Title: 5580331, Adenylyl cyclase-associated protein in Aedes aegypti

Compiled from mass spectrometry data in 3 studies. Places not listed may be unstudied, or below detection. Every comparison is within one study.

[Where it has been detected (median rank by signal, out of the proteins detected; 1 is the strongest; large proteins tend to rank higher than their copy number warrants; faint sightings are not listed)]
  larva — #240 of 860 (1 study)
  testis (Aedes aegypti with Wolbachia pipientis) — #560 of 2400 (1 study)
  Aag-2 cells — #530 of 1400 (1 study)
  Aag-2 cells (Aedes aegypti with Chikungunya virus) — #660 of 1300 (1 study)

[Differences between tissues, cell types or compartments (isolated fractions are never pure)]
  Aedes aegypti | early embryo vs testis | quantified only in testis (n=3)